# Clostridioides difficile Pyridoxal phosphate-dependent transferase (CD630_23820) [Q181W7]

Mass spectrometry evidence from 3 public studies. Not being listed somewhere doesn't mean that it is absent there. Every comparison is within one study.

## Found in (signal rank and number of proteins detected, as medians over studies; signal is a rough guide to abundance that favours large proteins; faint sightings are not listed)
* cultured cells (Clostridioides difficile with Agathobacter rectalis); #120 of 1700 (1 study)
* cultured cells; #420 of 1700 (2 studies, 240 to 610)

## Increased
* Clostridioides difficile 630 grown anaerobically in mGAM medium; co-culture with Agathobacter rectalis vs mono-culture: 2.2× (n=4)

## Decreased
* spores of Clostridioides difficile 630 vs vegetative cells of Clostridioides difficile 630 grown in culture; spores vs vegetative cells: 6.9× (n=3)